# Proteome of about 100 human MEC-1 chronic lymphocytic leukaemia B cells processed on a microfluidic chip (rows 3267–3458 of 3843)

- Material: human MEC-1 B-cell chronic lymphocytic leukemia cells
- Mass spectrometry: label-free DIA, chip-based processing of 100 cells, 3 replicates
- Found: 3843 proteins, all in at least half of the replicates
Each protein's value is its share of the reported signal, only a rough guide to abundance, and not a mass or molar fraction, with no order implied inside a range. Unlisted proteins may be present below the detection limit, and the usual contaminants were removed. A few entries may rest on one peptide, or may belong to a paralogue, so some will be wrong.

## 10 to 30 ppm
Gene	Protein name
ABCB10	ATP-binding cassette sub-family B member 10, mitochondrial
ABHD6	Monoacylglycerol lipase ABHD6
ADPRH	ADP-ribosylhydrolase ARH1
ADRM1	Proteasomal ubiquitin receptor ADRM1
AGAP2	Arf-GAP with GTPase, ANK repeat and PH domain-containing protein 2
AGFG2	Arf-GAP domain and FG repeat-containing protein 2
AGPAT3	1-acyl-sn-glycerol-3-phosphate acyltransferase gamma
AIFM2	Ferroptosis suppressor protein 1
AKR7A2	Aflatoxin B1 aldehyde reductase member 2
ALKBH4	Alpha-ketoglutarate-dependent dioxygenase alkB homolog 4
ANAPC10	Anaphase-promoting complex subunit 10
APIP	Methylthioribulose-1-phosphate dehydratase
ARFGEF1	Brefeldin A-inhibited guanine nucleotide-exchange protein 1
ARFGEF2	Brefeldin A-inhibited guanine nucleotide-exchange protein 2
ATR	Serine/threonine-protein kinase ATR
B3GALT6	Beta-1,3-galactosyltransferase 6
BABAM1	BRISC and BRCA1-A complex member 1
BAG1	BAG family molecular chaperone regulator 1
BAG5	BAG family molecular chaperone regulator 5
BASP1	Brain acid soluble protein 1
BDH2	Dehydrogenase/reductase SDR family member 6
BOD1L1	Biorientation of chromosomes in cell division protein 1-like 1
BOLA1	BolA-like protein 1
BROX	BRO1 domain-containing protein BROX
CARD11	Caspase recruitment domain-containing protein 11
CC2D1A	Coiled-coil and C2 domain-containing protein 1A
CDC40	Pre-mRNA-processing factor 17
CDK5RAP3	CDK5 regulatory subunit-associated protein 3
CDKN2AIP	CDKN2A-interacting protein
CEP131	Centrosomal protein of 131 kDa
CEP44	Centrosomal protein of 44 kDa
CGAS	Cyclic GMP-AMP synthase
CHM	Rab proteins geranylgeranyltransferase component A 1
CHMP3	Charged multivesicular body protein 3
CMTM6	CKLF-like MARVEL transmembrane domain-containing protein 6
CNTNAP1	Contactin-associated protein 1
CZIB	CXXC motif containing zinc binding protein
DAGLB	Diacylglycerol lipase-beta
DAPP1	Dual adapter for phosphotyrosine and 3-phosphotyrosine and 3-phosphoinositide
DDX20	Probable ATP-dependent RNA helicase DDX20
DHX36	ATP-dependent DNA/RNA helicase DHX36
DLG1	Disks large homolog 1
DPH2	2-(3-amino-3-carboxypropyl)histidine synthase subunit 2
DPY30	Protein dpy-30 homolog
ECSIT	Evolutionarily conserved signaling intermediate in Toll pathway, mitochondrial
EIF1AD	Probable RNA-binding protein EIF1AD
EIF4ENIF1	Eukaryotic translation initiation factor 4E transporter
ERI1	3'-5' exoribonuclease 1
ERO1B	ERO1-like protein beta
ESYT2	Extended synaptotagmin-2
EXOC1	Exocyst complex component 1
FAM133B/FAM133A	Protein FAM133B
FAR1	Fatty acyl-CoA reductase 1
FKBP15	FK506-binding protein 15
GABPA	GA-binding protein alpha chain
GATD1	Glutamine amidotransferase-like class 1 domain-containing protein 1
GCLC	Glutamate--cysteine ligase catalytic subunit
GCSAM	Germinal center-associated signaling and motility protein
GIMAP5	GTPase IMAP family member 5
GNPAT	Dihydroxyacetone phosphate acyltransferase
GNS	N-acetylglucosamine-6-sulfatase
GOSR1	Golgi SNAP receptor complex member 1
GPATCH8	G patch domain-containing protein 8
GTPBP8	GTP-binding protein 8
HABP4	Intracellular hyaluronan-binding protein 4
HLA-DOB	HLA class II histocompatibility antigen, DO beta chain
HOOK3	Protein Hook homolog 3
HSPBP1	Hsp70-binding protein 1
HTATIP2	Protein HTATIP2
IPCEF1	Interactor protein for cytohesin exchange factors 1
IPO11	Importin-11
KDSR	3-ketodihydrosphingosine reductase
KIAA2013	Uncharacterized protein KIAA2013
LIMK1	LIM domain kinase 1
LPGAT1	Acyl-CoA:lysophosphatidylglycerol acyltransferase 1
LRRC20	Leucine-rich repeat-containing protein 20
LSM14B	Protein LSM14 homolog B
MAN2A1	Alpha-mannosidase 2
MAPK3	Mitogen-activated protein kinase 3
MCMBP	Mini-chromosome maintenance complex-binding protein
MED20	Mediator of RNA polymerase II transcription subunit 20
MED23	Mediator of RNA polymerase II transcription subunit 23
MEN1	Menin
MGAT2	Alpha-1,6-mannosyl-glycoprotein 2-beta-N-acetylglucosaminyltransferase
MIA2	Melanoma inhibitory activity protein 2
MIDEAS	Mitotic deacetylase-associated SANT domain protein
MRPS33	Small ribosomal subunit protein mS33
MRPS34	Small ribosomal subunit protein mS34
MTPN	Myotrophin
MX2	Interferon-induced GTP-binding protein Mx2
NCEH1	Neutral cholesterol ester hydrolase 1
NDUFS7	NADH dehydrogenase [ubiquinone] iron-sulfur protein 7, mitochondrial
NMD3	60S ribosomal export protein NMD3
NOL8	Nucleolar protein 8
NPAT	Protein NPAT
NT5DC2	5'-nucleotidase domain-containing protein 2
NTPCR	Cancer-related nucleoside-triphosphatase
NUP58	Nucleoporin p58/p45
PAAF1	Proteasomal ATPase-associated factor 1
PAXBP1	PAX3- and PAX7-binding protein 1
PCYOX1L	Prenylcysteine oxidase 1-like
PDE4DIP	Myomegalin
PDK3	[Pyruvate dehydrogenase (acetyl-transferring)] kinase isozyme 3, mitochondrial
PDPK1/PDPK2P	3-phosphoinositide-dependent protein kinase 1
PET100	Protein PET100 homolog, mitochondrial
PEX19	Peroxisomal biogenesis factor 19
PHF3	PHD finger protein 3
PHGDH	D-3-phosphoglycerate dehydrogenase
PI4K2A	Phosphatidylinositol 4-kinase type 2-alpha
PICALM	Phosphatidylinositol-binding clathrin assembly protein
PIGU	GPI-anchor transamidase component PIGU
PLA2G4A	Cytosolic phospholipase A2
PLEK	Pleckstrin
PLGRKT	Plasminogen receptor (KT)
POGLUT1	Protein O-glucosyltransferase 1
POLE	DNA polymerase epsilon catalytic subunit A
POP4	Ribonuclease P protein subunit p29
PPCS	Phosphopantothenate--cysteine ligase
PPHLN1	Periphilin-1
PPIL4	Peptidyl-prolyl cis-trans isomerase-like 4
PPP1R16B	Protein phosphatase 1 regulatory inhibitor subunit 16B
PPP2R5E	Serine/threonine-protein phosphatase 2A 56 kDa regulatory subunit epsilon isoform
PPP3CB	Serine/threonine-protein phosphatase 2B catalytic subunit beta isoform
PPP6R1	Serine/threonine-protein phosphatase 6 regulatory subunit 1
PPT1	Palmitoyl-protein thioesterase 1
PPTC7	Protein phosphatase PTC7 homolog
PRIM1	DNA primase small subunit
PRKAG1	5'-AMP-activated protein kinase subunit gamma-1
PRKAR1B	cAMP-dependent protein kinase type I-beta regulatory subunit
PRPF18	Pre-mRNA-splicing factor 18
PRRC1	Protein PRRC1
PSAP	Prosaposin
PSD4	PH and SEC7 domain-containing protein 4
PSMG4	Proteasome assembly chaperone 4
PTGR3	Prostaglandin reductase 3
QTRT2	Queuine tRNA-ribosyltransferase accessory subunit 2
RAB21	Ras-related protein Rab-21
RABGAP1L	Rab GTPase-activating protein 1-like
RBM47	RNA-binding protein 47
RCOR3/RCOR1	REST corepressor 3
RIOX2	Ribosomal oxygenase 2
RNASEH1	Ribonuclease H1
RNF25	E3 ubiquitin-protein ligase RNF25
RPP38	Ribonuclease P protein subunit p38
RPRD2	Regulation of nuclear pre-mRNA domain-containing protein 2
RSRC2	Arginine/serine-rich coiled-coil protein 2
RXRA	Retinoic acid receptor RXR-alpha
SCAF1	Splicing factor, arginine/serine-rich 19
SCARB2	Lysosome membrane protein 2
SCRN2	Secernin-2
SETD1A	Histone-lysine N-methyltransferase SETD1A
SETX	Probable helicase senataxin
SFT2D3	Vesicle transport protein SFT2C
SHKBP1	SH3KBP1-binding protein 1
SHOC2	Leucine-rich repeat protein SHOC-2
SLC25A19	Mitochondrial thiamine pyrophosphate carrier
SLC25A32	Solute carrier family 25 member 32
SLC2A5	Solute carrier family 2, facilitated glucose transporter member 5
SMAD4	Mothers against decapentaplegic homolog 4
SNIP1	Smad nuclear-interacting protein 1
SNRNP27	U4/U6.U5 small nuclear ribonucleoprotein 27 kDa protein
SPART	Spartin
SPEN	Msx2-interacting protein
ST6GAL1	Beta-galactoside alpha-2,6-sialyltransferase 1
STAG1	Cohesin subunit SA-1
STAU2	Double-stranded RNA-binding protein Staufen homolog 2
STEEP1	STING ER exit protein
STX8	Syntaxin-8
SURF1	Surfeit locus protein 1
TBC1D10B	TBC1 domain family member 10B
TELO2	Telomere length regulation protein TEL2 homolog
TFIP11	Tuftelin-interacting protein 11
TMEM126B	Complex I assembly factor TMEM126B, mitochondrial
TMEM165	Putative divalent cation/proton antiporter TMEM165
TMEM223	Transmembrane protein 223
TOX4	TOX high mobility group box family member 4
TPP1	Tripeptidyl-peptidase 1
TRIM26	Tripartite motif-containing protein 26
TRIR	Telomerase RNA component interacting RNase
TRUB2	Pseudouridylate synthase TRUB2, mitochondrial
TSG101	Tumor susceptibility gene 101 protein
TUT7	Terminal uridylyltransferase 7
URI1	Unconventional prefoldin RPB5 interactor 1
USP15	Ubiquitin carboxyl-terminal hydrolase 15
VPS4B	Vacuolar protein sorting-associated protein 4B
WAC	WW domain-containing adapter protein with coiled-coil
WASH3P/WASH2P	Putative WAS protein family homolog 3
WWP2	NEDD4-like E3 ubiquitin-protein ligase WWP2
XPNPEP1	Xaa-Pro aminopeptidase 1
XRCC4	DNA repair protein XRCC4
ZC3H4	Zinc finger CCCH domain-containing protein 4
ZMYM3	Zinc finger MYM-type protein 3